## Histone H1 (histh1l1), Danio rerio

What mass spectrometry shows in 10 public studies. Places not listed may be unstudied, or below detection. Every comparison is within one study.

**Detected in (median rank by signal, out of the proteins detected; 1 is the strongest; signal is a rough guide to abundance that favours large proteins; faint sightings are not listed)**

  larva; no. 55 of 6000 (1 study)
  sperm; no. 56 of 4700 (1 study)
  PAC2 cells; no. 210 of 6400 (1 study)
  liver; no. 250 of 3000 (2 studies, 170 to 340)
  gastrointestinal tract; no. 220 of 1700 (1 study)
  eye; no. 230 of 1700 (2 studies, 94 to 360)
  medulla oblongata; no. 140 of 580 (1 study)
  testis; no. 370 of 1100 (1 study)
  telencephalon; no. 480 of 700 (1 study)

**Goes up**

  day 28 (late stationary phase) vs day 4 (early exponential phase), in zebrafish PAC2 embryonic cell line cultured cells: 1.6× (n=3)
  day 18 (early stationary phase) vs day 7 (mid-exponential phase), in zebrafish PAC2 embryonic cell line cultured cells: 1.5× (n=3)

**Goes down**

  bbs1 knockout vs wild type, in whole eyes of adult zebrafish: 1.7× (n=4)

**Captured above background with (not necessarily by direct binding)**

  half-decellularized vs native whole ventricles, in ventricles of adult zebrafish hearts: 2.2× (n=3)